# Pseudomonas aeruginosa Twin-arginine translocation pathway signal protein (PA0365)

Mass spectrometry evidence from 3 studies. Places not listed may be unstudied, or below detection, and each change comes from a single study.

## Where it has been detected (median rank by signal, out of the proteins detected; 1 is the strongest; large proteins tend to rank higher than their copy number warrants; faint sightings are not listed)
cultured cells [no. 1800 of 2800 (1 study)]
cultured cells (Pseudomonas aeruginosa with Pseudomonas phage WCHPA-P1) [no. 2200 of 3400 (1 study)]

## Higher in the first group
Pseudomonas aeruginosa PAO1 cells; 10 µM D3 vs DMSO: 2.3x (n=4)